PGL1 (Probable 6-phosphogluconolactonase 1), Arabidopsis thaliana

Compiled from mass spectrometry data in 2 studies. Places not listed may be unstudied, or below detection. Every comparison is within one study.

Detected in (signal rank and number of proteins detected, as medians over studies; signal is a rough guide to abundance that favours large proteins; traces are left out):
- seedling [no. 3200 of 6100 (1 study)]

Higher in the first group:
- carbon starvation vs control with carbon — Arabidopsis thaliana Col-0 plants — 4.5× (n=4)
- carbon starvation vs control with carbon, in atg5 knockout — Arabidopsis thaliana plants — 1.5× (n=4)
- carbon starvation vs control with carbon, in atg8 nine-gene mutant — Arabidopsis thaliana plants — quantified only in atg8 carbon starvation (n=4)